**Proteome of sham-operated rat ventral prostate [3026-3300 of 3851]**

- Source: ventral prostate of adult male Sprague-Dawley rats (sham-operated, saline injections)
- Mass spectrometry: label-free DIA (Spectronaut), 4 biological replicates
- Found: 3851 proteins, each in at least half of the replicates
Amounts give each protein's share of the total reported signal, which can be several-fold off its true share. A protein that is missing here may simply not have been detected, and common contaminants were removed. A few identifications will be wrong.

3026. D3Z8W0: 2.7 ppm
3027. Igfals: 2.7 ppm
3028. Mrps21: 2.7 ppm
3029. Mrpl41: 2.7 ppm
3030. Ahdc1: 2.7 ppm
3031. Dhps: 2.7 ppm
3032. Ltn1: 2.7 ppm
3033. Poglut1: 2.7 ppm
3034. Fxn: 2.7 ppm
3035. Rbbp5: 2.7 ppm
3036. Nup188: 2.7 ppm
3037. Lrrc8a: 2.7 ppm
3038. Wdr4: 2.7 ppm
3039. Cnnm4: 2.7 ppm
3040. A0A0G2K7X7: 2.7 ppm
3041. Txndc15: 2.7 ppm
3042. Nisch: 2.7 ppm
3043. Snx6: 2.7 ppm
3044. Prph: 2.7 ppm
3045. Aldh3a1: 2.7 ppm
3046. Wdr3: 2.7 ppm
3047. Pelp1: 2.7 ppm
3048. Rnf31: 2.7 ppm
3049. Cpsf3: 2.6 ppm
3050. Atp8a1: 2.6 ppm
3051. Daam1: 2.6 ppm
3052. Pdcl: 2.6 ppm
3053. Mx1: 2.6 ppm, found in 3 of 4
3054. Tha1: 2.6 ppm
3055. Mrc2: 2.6 ppm
3056. Dnajb2: 2.6 ppm
3057. Nxpe3: 2.6 ppm
3058. Fcgr3a: 2.6 ppm
3059. Mrpl15: 2.6 ppm, found in 3 of 4
3060. Ascc2: 2.6 ppm
3061. Phldb1: 2.6 ppm
3062. Galnt7: 2.6 ppm, found in 2 of 4
3063. Stx4: 2.6 ppm
3064. Kpna2: 2.6 ppm
3065. Tbc1d22a: 2.6 ppm
3066. Wbp11: 2.6 ppm
3067. Wdr12: 2.6 ppm
3068. Prpf39: 2.6 ppm
3069. Ppox: 2.6 ppm
3070. Cdc42bpg: 2.6 ppm
3071. Arhgef17: 2.6 ppm
3072. Clpb: 2.6 ppm
3073. Kif3a: 2.5 ppm
3074. Mfsd4a: 2.5 ppm
3075. Sart1: 2.5 ppm
3076. Mrpl45: 2.5 ppm
3077. Trim33: 2.5 ppm
3078. Gsk3b: 2.5 ppm
3079. Pik3cb: 2.5 ppm
3080. Tyk2: 2.5 ppm
3081. Mief1: 2.5 ppm
3082. Keap1: 2.5 ppm
3083. Rabl6: 2.5 ppm
3084. Vkorc1l1: 2.5 ppm
3085. RT1.A1(f): 2.5 ppm, found in 2 of 4
3086. Ube2o: 2.5 ppm
3087. Rps6kb1: 2.5 ppm
3088. Rad50: 2.5 ppm
3089. Pus7: 2.5 ppm
3090. Pwp2: 2.5 ppm
3091. Gls: 2.5 ppm
3092. Diaph2: 2.5 ppm
3093. Q5XIM0: 2.5 ppm
3094. Gtf3c4: 2.5 ppm
3095. Mapre3: 2.4 ppm
3096. Hsd17b7: 2.4 ppm
3097. Ube2q1: 2.4 ppm
3098. Akap13: 2.4 ppm
3099. Echdc1: 2.4 ppm
3100. Dnajc8: 2.4 ppm
3101. Rhobtb3: 2.4 ppm
3102. Vps54: 2.4 ppm
3103. Rassf2: 2.4 ppm
3104. Pml: 2.4 ppm
3105. Fmc1: 2.4 ppm
3106. A1A5S4: 2.4 ppm
3107. Polr3b: 2.4 ppm
3108. Atg2a: 2.4 ppm, found in 3 of 4
3109. Eif2d: 2.4 ppm
3110. Rbm26: 2.4 ppm
3111. Abcc10: 2.4 ppm
3112. Svs5: 2.4 ppm, found in 3 of 4
3113. Akap8l: 2.4 ppm
3114. Ccny: 2.4 ppm
3115. Gabpa: 2.4 ppm
3116. Akr1c15: 2.4 ppm
3117. Gabarapl2: 2.4 ppm, found in 3 of 4
3118. C2cd5: 2.4 ppm
3119. Cxcl14: 2.4 ppm
3120. Plin4: 2.4 ppm
3121. Atp9a: 2.3 ppm
3122. Ttc1: 2.3 ppm
3123. Bacc1: 2.3 ppm
3124. Vps33b: 2.3 ppm
3125. Productively rearranged V-lambda-2 (A0N4E8): 2.3 ppm
3126. Ckmt1: 2.3 ppm
3127. Pdcd11: 2.3 ppm
3128. Ccdc149: 2.3 ppm
3129. Trmt6: 2.3 ppm
3130. Rp2: 2.3 ppm
3131. Frk: 2.3 ppm
3132. Ticam1: 2.3 ppm
3133. Ttc7b: 2.3 ppm
3134. Gpld1: 2.3 ppm
3135. Dnaja4: 2.3 ppm
3136. Ncoa3: 2.3 ppm, found in 3 of 4
3137. Mov10: 2.3 ppm
3138. Gbe1: 2.3 ppm
3139. Pou2f1: 2.3 ppm
3140. Ik: 2.3 ppm
3141. Lemd3: 2.3 ppm
3142. Nol11: 2.3 ppm
3143. Msh6: 2.3 ppm
3144. Alg11: 2.3 ppm
3145. Vps37b: 2.3 ppm
3146. Rnf20: 2.3 ppm
3147. Noc4l: 2.3 ppm
3148. Nup37: 2.3 ppm
3149. Ttc7a: 2.2 ppm
3150. Ago1: 2.2 ppm
3151. Dnajc2: 2.2 ppm
3152. Zfyve1: 2.2 ppm
3153. Dyrk1a: 2.2 ppm, found in 3 of 4
3154. Nle1: 2.2 ppm
3155. Dnaja3: 2.2 ppm
3156. Serpina3m: 2.2 ppm, found in 3 of 4
3157. Msra: 2.2 ppm
3158. Nup43: 2.2 ppm
3159. Impdh2: 2.2 ppm
3160. Dimt1: 2.2 ppm
3161. C8b: 2.2 ppm
3162. Reps2: 2.2 ppm
3163. Pik3c3: 2.2 ppm
3164. Abcb8: 2.2 ppm
3165. Pecr: 2.2 ppm
3166. Ripor2: 2.2 ppm
3167. Fam210a: 2.2 ppm
3168. Ubqln4: 2.2 ppm
3169. Pdpr: 2.2 ppm
3170. Fnbp1: 2.2 ppm
3171. Stn1: 2.2 ppm
3172. Atp6v1c2: 2.2 ppm
3173. Cdc40: 2.2 ppm
3174. Spast: 2.2 ppm
3175. Dhodh: 2.2 ppm
3176. Aspscr1: 2.1 ppm
3177. Rasa3: 2.1 ppm, found in 2 of 4
3178. Cdk19: 2.1 ppm
3179. Cfi: 2.1 ppm
3180. Synrg: 2.1 ppm
3181. Myo1e: 2.1 ppm
3182. Sars2: 2.1 ppm, found in 3 of 4
3183. Med20: 2.1 ppm
3184. Zfand2b: 2.1 ppm
3185. Terf2: 2.1 ppm
3186. Camsap3: 2.1 ppm
3187. M0RBV9: 2.1 ppm
3188. Mtm1: 2.1 ppm
3189. Iws1: 2.1 ppm
3190. Q3MID4: 2.1 ppm
3191. Tfip11: 2.1 ppm
3192. Myo9b: 2.1 ppm, found in 3 of 4
3193. Pik3r1: 2.1 ppm
3194. Akap8: 2.1 ppm
3195. Atg16l1: 2.1 ppm
3196. Rrp1: 2.1 ppm, found in 2 of 4
3197. Cdk6: 2.1 ppm
3198. Rab9a: 2.1 ppm, found in 3 of 4
3199. Gys1: 2.1 ppm, found in 3 of 4
3200. Pi4k2b: 2.1 ppm
3201. Thoc5: 2.1 ppm
3202. Rpp30: 2.1 ppm
3203. Psmb8: 2.1 ppm
3204. Mcee: 2 ppm
3205. Plrg1: 2 ppm
3206. Zfp598: 2 ppm
3207. Magi1: 2 ppm
3208. Iba57: 2 ppm
3209. RT1-Uav1: 2 ppm, found in 2 of 4
3210. Lyplal1: 2 ppm
3211. Spats2: 2 ppm
3212. Mrps28: 2 ppm
3213. Ncor1: 2 ppm
3214. Wdfy2: 2 ppm
3215. Snta1: 2 ppm
3216. Psmf1: 2 ppm
3217. Lrrfip2: 2 ppm
3218. Micu1: 2 ppm
3219. Srd5a2: 2 ppm
3220. Nup50: 2 ppm, found in 3 of 4
3221. Ctsl: 2 ppm
3222. Gtf3c5: 2 ppm
3223. Icam1: 2 ppm
3224. Hycc2: 2 ppm, found in 3 of 4
3225. Itgax: 2 ppm, found in 2 of 4
3226. Mx2/Mx3: 2 ppm, found in 3 of 4
3227. Snw1: 2 ppm
3228. Rbm12: 2 ppm
3229. Pex5: 2 ppm
3230. Dennd2b: 2 ppm
3231. Nufip2: 2 ppm
3232. Uqcrq: 1.9 ppm, found in 3 of 4
3233. Rrp12: 1.9 ppm
3234. Tubg1: 1.9 ppm
3235. Pofut2: 1.9 ppm
3236. Fyco1: 1.9 ppm, found in 3 of 4
3237. Taok3: 1.9 ppm
3238. Bicd2: 1.9 ppm
3239. Pold1: 1.9 ppm, found in 3 of 4
3240. Prkar1a: 1.9 ppm
3241. Stxbp6: 1.9 ppm
3242. Pcm1: 1.9 ppm
3243. Tp53bp1: 1.9 ppm
3244. Ppp2r5a: 1.9 ppm
3245. Abhd11: 1.9 ppm
3246. Mrpl39: 1.9 ppm
3247. Aldoc: 1.9 ppm
3248. Pcnx3: 1.9 ppm
3249. Ogfr: 1.9 ppm
3250. D3ZNK1: 1.9 ppm
3251. Dapk3: 1.9 ppm
3252. Palm: 1.9 ppm
3253. Vps8: 1.9 ppm
3254. Smpdl3a: 1.9 ppm
3255. Zswim8: 1.9 ppm
3256. Pex6: 1.9 ppm
3257. Slc12a6: 1.9 ppm
3258. Pacs2: 1.9 ppm
3259. Msh2: 1.9 ppm
3260. Agap1: 1.8 ppm
3261. Phf1: 1.8 ppm
3262. Wdr43: 1.8 ppm
3263. Myo5a: 1.8 ppm
3264. Tlcd1: 1.8 ppm
3265. D4A9Q5: 1.8 ppm
3266. Med12: 1.8 ppm
3267. Pcyt1a: 1.8 ppm
3268. Slk: 1.8 ppm
3269. Crbn: 1.8 ppm
3270. Serping1: 1.8 ppm, found in 3 of 4
3271. Sft2d3: 1.8 ppm
3272. C1h19orf12: 1.8 ppm, found in 2 of 4
3273. Helb: 1.8 ppm
3274. D4ABC7: 1.8 ppm
3275. Serpinb1a: 1.8 ppm
3276. Pdpk1: 1.8 ppm
3277. Itgb2: 1.8 ppm
3278. Ighmbp2: 1.8 ppm
3279. Slc5a8: 1.8 ppm
3280. Epn1: 1.8 ppm
3281. Rfc4: 1.8 ppm
3282. Naa30: 1.8 ppm
3283. Tsen34: 1.8 ppm
3284. D3Z853: 1.8 ppm
3285. Tbk1: 1.8 ppm
3286. Smg5: 1.8 ppm
3287. KASH domain-containing protein (Q4G028): 1.8 ppm
3288. Ppp1r13l: 1.8 ppm
3289. Fam120c: 1.8 ppm, found in 3 of 4
3290. Pdp1: 1.8 ppm
3291. Kiaa0319l: 1.7 ppm
3292. Wdr48: 1.7 ppm
3293. Gatad2b: 1.7 ppm, found in 3 of 4
3294. Fnbp4: 1.7 ppm
3295. Oas2: 1.7 ppm, found in 2 of 4
3296. Arl3: 1.7 ppm
3297. Slc9a8: 1.7 ppm
3298. Tmem254: 1.7 ppm
3299. Pknox2: 1.7 ppm
3300. Carm1: 1.7 ppm